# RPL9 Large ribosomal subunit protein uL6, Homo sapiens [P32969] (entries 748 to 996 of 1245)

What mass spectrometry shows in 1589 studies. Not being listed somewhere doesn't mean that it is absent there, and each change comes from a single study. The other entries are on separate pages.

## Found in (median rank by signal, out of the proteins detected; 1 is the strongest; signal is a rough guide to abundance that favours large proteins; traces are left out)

* glomerulus; no. 650 of 1800 (4 studies, 350 to 970)
* SNU-475 cells; no. 490 of 1000 (1 study)
* uterosacral ligament; no. 450 of 870 (1 study)
* midbrain organoids; no. 1000 of 4400 (2 studies, 700 to 1300)
* soleus muscle; no. 1000 of 4700 (2 studies, 810 to 1300)
* chorionic villi; no. 600 of 1500 (1 study)
* pelvis; no. 1100 of 5400 (1 study)
* COR-L24 cells; no. 1400 of 8500 (1 study)
* HCC38 cells; no. 480 of 960 (1 study)
* epithelial cells; no. 830 of 2900 (1 study)
* thrombus; no. 760 of 2300 (1 study)
* umbilical cord blood; no. 740 of 2200 (1 study)
* substantia nigra; no. 1100 of 4800 (3 studies, 1100 to 1300)
* retina; no. 1000 of 4100 (2 studies, 760 to 1300)
* glomeruli; no. 990 of 3800 (2 studies, 550 to 1400)
* kidney cortex; no. 900 of 3100 (3 studies, 240 to 1500)
* LNCaP-abl cells; no. 700 of 1900 (1 study)
* K029A cells; no. 1300 of 6600 (1 study)
* mitral valve; no. 880 of 3000 (1 study)
* synovial fibroblasts; no. 1000 of 4100 (2 studies, 620 to 1400)
* intervertebral disc; no. 610 of 1400 (1 study)
* upper respiratory tract swabs (Homo sapiens with Severe acute respiratory syndrome coronavirus 2); no. 580 of 1200 (1 study)
* thyroid; no. 740 of 1900 (3 studies, 540 to 770)
* pleura; no. 1300 of 5500 (1 study)
* HFF cells infected with parasites (Toxoplasma gondii with Homo sapiens); no. 1100 of 4000 (1 study)
* skull; no. 1200 of 5100 (1 study)
* HBLAK cells; no. 840 of 2400 (1 study)
* adrenal medulla; no. 850 of 2400 (1 study)
* colon submucosa/wall; no. 960 of 3000 (1 study)
* MCF7 and T47D cells; no. 1500 of 7400 (1 study)
* urothelial tumoroids; no. 1100 of 3800 (1 study)
* pelvis bone marrow; no. 1300 of 5500 (1 study)
* urothelial tumor cells; no. 1100 of 3700 (1 study)
* urothelial cells; no. 1500 of 7500 (1 study)
* naive pluripotent stem cells; no. 1200 of 4300 (1 study)
* RERF-LC-KJ cells; no. 1000 of 3300 (1 study)
* intestinal organoids; no. 620 of 1200 (2 studies, 290 to 960)
* vertebra; no. 1400 of 5700 (1 study)
* liver microtissues; no. 660 of 1300 (1 study)
* prefrontal cortex; no. 1300 of 5000 (2 studies, 850 to 1700)
* subplate; no. 530 of 830 (1 study)
* cerebellar white matter; no. 550 of 890 (1 study)
* 3D bone model; no. 1100 of 3300 (1 study)
* brainstem; no. 1200 of 4000 (1 study)
* spinal cord; no. 530 of 820 (1 study)
* cerebellar cortex; no. 520 of 790 (1 study)
* muscle-tendon tissue; no. 1000 of 3000 (1 study)
* alveolar type 2 epithelial cells; no. 950 of 2600 (1 study)
* mammary epithelial and breast cancer cell lines; no. 1200 of 4300 (1 study)
* left ventricle; no. 1400 of 5000 (5 studies, 890 to 1600)
* SCC13 cells; no. 1300 of 4400 (1 study)
* sperm; no. 1300 of 4500 (6 studies, 620 to 1900)
* heart left ventricle; no. 1100 of 3100 (5 studies, 810 to 1400)
* monocyte-derived dendritic cells; no. 900 of 2100 (1 study)
* renal proximal tubular epithelial cells (Homo sapiens with BK polyomavirus); no. 1700 of 7500 (1 study)
* cerebral cortex; no. 1300 of 4600 (6 studies, 340 to 1700)
* renal proximal tubular epithelial cells; no. 1700 of 7500 (1 study)
* honeycomb cyst airway; no. 1200 of 3500 (1 study)
* VM-Cub-1 cells; no. 970 of 2400 (1 study)
* skin mast cells; no. 1100 of 2900 (1 study)
* left atrium; no. 1400 of 5300 (1 study)
* NCI-H292 cells; no. 900 of 2000 (1 study)
* tumor interstitial fluid; no. 940 of 2200 (1 study)
* sputum; no. 880 of 1900 (2 studies, 520 to 1200)
* right atrium; no. 1500 of 5200 (2 studies, 1400 to 1500)
* nasal mucosa; no. 990 of 2400 (2 studies, 490 to 1500)
* urothelial cells (Homo sapiens with BK polyomavirus); no. 1700 of 7500 (1 study)
* outer annulus fibrosus; no. 780 of 1500 (1 study)
* bronchoalveolar lavage fluid; no. 1400 of 4600 (1 study)
* heart; no. 1100 of 2800 (5 studies, 800 to 1300)
* distal colon; no. 810 of 1600 (1 study)
* skeletal muscle; no. 950 of 2200 (15 studies, middle half 800 to 1200)
* placenta; no. 810 of 1600 (3 studies, 680 to 1100)
* skull bone marrow; no. 1400 of 4300 (1 study)
* dermis; no. 1100 of 2500 (2 studies, 840 to 1300)
* interventricular septum; no. 1600 of 5400 (1 study)
* testis; no. 1300 of 3900 (2 studies, 660 to 2000)
* follicular fluid; no. 680 of 980 (1 study)
* Hs68 cells; no. 740 of 1200 (1 study)
* proximal colon; no. 850 of 1600 (1 study)
* metastatic tumor; no. 990 of 2100 (1 study)
* macrophages; no. 1300 of 3600 (2 studies, 410 to 2200)
* decidua; no. 950 of 1900 (1 study)
* femoral artery; no. 1300 of 3600 (1 study)
* hepatocyte-like cells; no. 1300 of 3300 (1 study)
* brain; no. 1600 of 4900 (4 studies, 1100 to 2700)
* white matter; no. 1400 of 3600 (3 studies, 1300 to 1600)
* vertebra bone marrow; no. 1700 of 5400 (1 study)
* adipose tissue mast cells; no. 1300 of 3000 (1 study)
* PANC-1 and stellate cell co-culture; no. 1100 of 2200 (1 study)
* mature monocyte-derived dendritic cells (Homo sapiens with human herpesvirus 1); no. 1400 of 3800 (1 study)
* hippocampus; no. 1500 of 4100 (4 studies, 590 to 2400)
* olfactory mucosa; no. 1400 of 3300 (1 study)
* tubulointerstitium; no. 840 of 1300 (1 study)
* cerebellum; no. 1500 of 3700 (5 studies, 1300 to 2300)
* right atrial appendage; no. 1600 of 3900 (1 study)
* iPSC-derived retinal pigment epithelium; no. 2200 of 7600 (1 study)
* monocyte-derived mature dendritic cells (Homo sapiens with Human alphaherpesvirus 1); no. 1600 of 3900 (1 study)
* infrarenal aorta; no. 1200 of 2300 (1 study)
* mature monocyte-derived dendritic cells; no. 1600 of 3800 (1 study)
* blood neutrophils; no. 1600 of 4000 (6 studies, 1000 to 2700)
* gastric tumor tissue immune cells; no. 1000 of 1600 (1 study)
* terminal ileum; no. 1000 of 1500 (1 study)
* monocyte-derived mature dendritic cells (Homo sapiens with Human alphaherpesvirus 2); no. 1600 of 3900 (1 study)
* mature monocyte-derived dendritic cells (Homo sapiens with human herpesvirus 2); no. 1600 of 3800 (1 study)
* ocular surface; no. 1000 of 1600 (1 study)
* seminal vesicle; no. 1100 of 1800 (1 study)
* mammary xenograft tumor (Homo sapiens with Mus musculus); no. 2500 of 8100 (1 study)
* small airway; no. 1400 of 2600 (1 study)
* hippocampal graft (Homo sapiens with Mus musculus); no. 2400 of 7600 (1 study)
* CHME3 cells; no. 1700 of 3800 (1 study)
* monocyte-derived mature dendritic cells; no. 1700 of 3900 (1 study)
* occipital cortex; no. 1700 of 3800 (1 study)
* frontal cortex; no. 1700 of 3700 (5 studies, 1000 to 2500)
* meninges; no. 1500 of 2800 (2 studies, 890 to 2100)
* medulla oblongata; no. 1600 of 2900 (1 study)
* olfactory bulb; no. 1600 of 3000 (2 studies, 1400 to 1800)
* MDA-MB-435 cells; no. 1300 of 2000 (1 study)
* type 2 skeletal muscle fibers; no. 1300 of 1900 (1 study)
* parietal cortex; no. 1900 of 3700 (1 study)
* Purkinje cells; no. 1800 of 3400 (1 study)
* neutrophils; no. 1700 of 3000 (4 studies, 880 to 1900)
* anus; no. 1600 of 2600 (1 study)
* epithelium overlying fibroblastic foci; no. 1600 of 2500 (1 study)
* premotor cortex; no. 2000 of 3700 (1 study)
* temporal artery; no. 2100 of 4200 (1 study)
* embryoid bodies; no. 2800 of 7200 (1 study)
* temporal lobe; no. 2000 of 3800 (1 study)
* blood; no. 1900 of 3400 (1 study)
* occipital artery; no. 2800 of 4200 (1 study)

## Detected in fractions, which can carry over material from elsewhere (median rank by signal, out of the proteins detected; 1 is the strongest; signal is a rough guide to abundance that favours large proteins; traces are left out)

* NGP cells, plasma membrane; no. 30 of 5500 (1 study)
* iPSC-derived cardiac fibroblast matrix, decellularized extracellular matrix; no. 35 of 5700 (1 study)
* HEK293 cells, polysome fractions 9-10; no. 36 of 2900 (1 study)
* U2OS cells, microtubule-enriched residue; no. 39 of 2800 (1 study)
* HEK293F cells, cytoplasm; no. 60 of 5700 (1 study)
* HEK293F cells, sucrose cushion pellet; no. 43 of 2000 (1 study)
* pancreatic cancer cell lines, cell surface; no. 61 of 3600 (1 study)
* PNT2 cells, membranes; no. 63 of 3000 (1 study)
* HEK293 cells, polysome fractions 11-20; no. 58 of 2300 (1 study)
* BEAS-2B cells, nucleus; no. 73 of 3600 (1 study)
* BEAS-2B cells, cytoplasm; no. 83 of 3800 (1 study)
* endothelial cells, extracellular vesicles; no. 47 of 1100 (1 study)
* HPDE6-C7 cells, cell-derived extracellular matrix; no. 34 of 570 (1 study)
* virions (Zaire ebolavirus with Homo sapiens); no. 89 of 3300 (1 study)
* HEK293 cells, Sarkosyl-soluble fraction; no. 91 of 3300 (1 study)
* Huh7 cells, polysomes (Homo sapiens with Zika virus); no. 50 of 960 (1 study)
* mammary epithelial cells, ribosomes; no. 54 of 880 (1 study)
* MM.1S cells, cell surface; no. 100 of 2900 (1 study)
* HEK293F cells, cytosol; no. 100 of 2900 (1 study)
* HEK293F cells, microsomes; no. 110 of 3500 (1 study)
* engineered vascular tissue, ECM-enriched extract (guanidine); no. 180 of 7800 (1 study)
* melanoma cells, 80S monosomes; no. 33 of 250 (1 study)
* Huh7 cells, polysomes (Homo sapiens with Poliovirus); no. 67 of 990 (1 study)
* fibroblasts, organelles (Homo sapiens with Murine respirovirus); no. 180 of 6700 (1 study)
* Huh7 cells, polysomes; no. 71 of 990 (1 study)
* 16HBE14o- cells, microvesicles; no. 140 of 3800 (1 study)
* melanoma cells, 60S ribosomal subunits; no. 32 of 200 (1 study)
* fibroblasts, organelles; no. 190 of 6700 (1 study)
* Huh7 cells, polysomes (Homo sapiens with Dengue virus); no. 69 of 880 (1 study)
* dermal fibroblasts, extracellular matrix; no. 89 of 1400 (1 study)
* RPE1 cells, chromatin; no. 160 of 4600 (1 study)
* SH-SY5Y cells, plasma membrane; no. 170 of 4600 (1 study)
* IMR-5 cells, plasma membrane; no. 170 of 4500 (1 study)
* BLaER1 cells, chromatin; no. 180 of 4800 (1 study)
* MDA-MB-231 cells, nucleus; no. 190 of 4600 (1 study)
* C-33 A cells, cytoplasm; no. 140 of 2300 (1 study)
* SK-BR-3 cells, membranes; no. 150 of 2500 (1 study)
* glioblastoma cells, mitochondria-associated membranes; no. 260 of 7500 (1 study)
* T24 cells, extracellular matrix; no. 89 of 880 (1 study)
* myeloma plasma cells, cell surface; no. 140 of 2000 (1 study)
* RT4 cells, amyloid fraction; no. 110 of 1300 (1 study)
* 16HBE14o- cells, microvesicles (Homo sapiens with Mycobacteroides abscessus); no. 210 of 4500 (1 study)
* fibroblasts, ribosomes; no. 63 of 400 (1 study)
* pancreatic cancer cell lines, nucleus; no. 170 of 2800 (1 study)
* trophectoderm stem cells, nanovesicles; no. 150 of 2100 (1 study)
* umbilical vein endothelial cells, mitochondria (Homo sapiens with Acinetobacter baumannii); no. 170 of 2600 (1 study)
* T128 cells, cell surface; no. 180 of 2800 (1 study)
* melanoma cells, 40S ribosomal subunits; no. 72 of 460 (1 study)
* HT-1197 cells, amyloid fraction; no. 130 of 1500 (1 study)
* ARH-77 cells, cell surface; no. 170 of 2500 (1 study)
* Jurkat cells, nucleus; no. 150 of 1900 (1 study)
* rhabdomyosarcoma cells, membranes; no. 240 of 4500 (1 study)
* SW1353 cells, ribosomes; no. 68 of 360 (1 study)
* Kelly cells, plasma membrane; no. 210 of 3400 (1 study)
* fetal cortex cerebroids, soluble ECM fraction; no. 190 of 2800 (1 study)
* Expi293F cells, ribosomes; no. 73 of 410 (1 study)
* HEK293F cells, nucleus; no. 260 of 5100 (1 study)
* BEL-1 cells, cell surface; no. 180 of 2300 (1 study)
* A549 cells, nucleus; no. 150 of 1500 (1 study)
* MDA-MB-231 cells, cytosol; no. 250 of 4200 (1 study)
* MDA-MB-231 cells, membranes; no. 260 of 4300 (1 study)
* MT-2 cells, culture medium (Homo sapiens with human T-lymphotropic virus 1); no. 110 of 830 (1 study)
* UM-UC-3 cells, extracellular matrix; no. 100 of 650 (1 study)
* fetal cortex cerebroids, insoluble extracellular matrix fraction; no. 200 of 2500 (1 study)
* NCCIT cells, membranes; no. 230 of 3400 (1 study)
* RPMI 8226 cells, cell surface; no. 220 of 2900 (2 studies, 140 to 300)
* U2OS cells, mitochondria-enriched membranes; no. 260 of 3900 (1 study)
* KOPN-8 cells, cell surface; no. 190 of 2100 (1 study)
* EBV B lymphoblastoid cells, cell surface; no. 220 of 2700 (1 study)
* Caco-2 cells, membranes; no. 220 of 2600 (1 study)
* kidney organoids, cellular fraction; no. 280 of 4100 (1 study)
* AMO-1 cells, cell surface; no. 220 of 2600 (3 studies, 94 to 220)
* NLF cells, plasma membrane; no. 290 of 4300 (1 study)
* L363 cells, cell surface; no. 240 of 3000 (1 study)
* kidney organoids, extracellular matrix; no. 260 of 3500 (1 study)
* SK-N-AS cells, plasma membrane; no. 290 of 4400 (1 study)
* J82 cells, extracellular matrix; no. 92 of 430 (1 study)
* HCT116 cells, membranes; no. 250 of 3100 (2 studies, 250 to 260)
* engineered vascular tissue, soluble extract; no. 410 of 8100 (1 study)
* NB-EBC1 cells, plasma membrane; no. 330 of 5000 (1 study)
* apoptotic bodies, extracellular vesicles; no. 230 of 2200 (1 study)
* BV-173 cells, cell surface; no. 240 of 2500 (1 study)
* HCT116 cells, nucleus; no. 270 of 3100 (4 studies, 210 to 390)
* iPSC-derived astrocytes, extracellular vesicles (Homo sapiens with JC polyomavirus); no. 300 of 3600 (1 study)
* C91/PL cells, virions (Homo sapiens with Human T-lymphotropic virus 1); no. 230 of 2100 (1 study)
* umbilical vein endothelial cells, mitochondria; no. 280 of 2900 (1 study)
* foreskin fibroblasts, cytoplasm; no. 400 of 5900 (1 study)
* cerebral cortex, microvessels; no. 410 of 6100 (1 study)
* SK-N-BE(2)-C cells, plasma membrane; no. 370 of 4900 (1 study)
* induced pluripotent stem cells, mitochondria-enriched membranes; no. 310 of 3300 (1 study)
* A549 cells, early endosomes (Homo sapiens with Influenza A virus); no. 470 of 7400 (1 study)
* fibroblasts, mitochondria-enriched membranes; no. 300 of 3100 (1 study)
* HCT116 cells, mitochondria; no. 290 of 2700 (1 study)
* HEK293T cells, mitoribosomes; no. 130 of 580 (1 study)
* KE-37 cells, centrosomes; no. 310 of 3000 (1 study)
* U2OS cells, nucleus; no. 280 of 2300 (2 studies, 160 to 400)
* HEK293 cells, extracellular vesicles; no. 160 of 770 (1 study)
* AC16 cells, extracellular vesicles; no. 260 of 2000 (1 study)
* liver, microsomes; no. 370 of 3800 (1 study)
* substantia nigra, neuromelanin granules; no. 250 of 1800 (1 study)
* HEK293 cells, cytosol; no. 350 of 3500 (1 study)
* HEK293 cells, nucleoplasm; no. 370 of 3700 (2 studies, 330 to 400)
* myoblasts, membranes; no. 340 of 3000 (1 study)
* KG-1a cells, SMA-resistant membranes; no. 320 of 2700 (1 study)
* lung adenocarcinoma cell lines, membranes; no. 300 of 2200 (1 study)
* RS4;11 cells, cell surface; no. 330 of 2600 (1 study)
* HEK293T cells, microsomes; no. 520 of 6400 (1 study)
* HEK293T cells, FUS droplets; no. 320 of 2400 (1 study)
* MRC-5 cells, membranes; no. 350 of 2800 (1 study)
* HEK293T cells, extracellular vesicles; no. 320 of 2300 (4 studies, 270 to 440)
* SH-SY5Y cells, extracellular neuromelanin-like granules; no. 290 of 1900 (1 study)
* primary NK cells, extracellular vesicles; no. 280 of 1700 (1 study)
* HEK293 cells, nucleus; no. 240 of 1200 (1 study)
* lung, insoluble fraction; no. 260 of 1400 (1 study)
* H1299 cells, nuclear inclusions; no. 400 of 3300 (1 study)
* MDA-MB-231 cells, sheddome supernatant; no. 320 of 2100 (1 study)
* RPE-1 cells, cell-derived extracellular matrix; no. 250 of 1200 (1 study)
* 16HBE14o- cells, extracellular vesicles; no. 210 of 830 (1 study)
* HCT116 cells, cytoplasm; no. 390 of 3000 (2 studies, 170 to 620)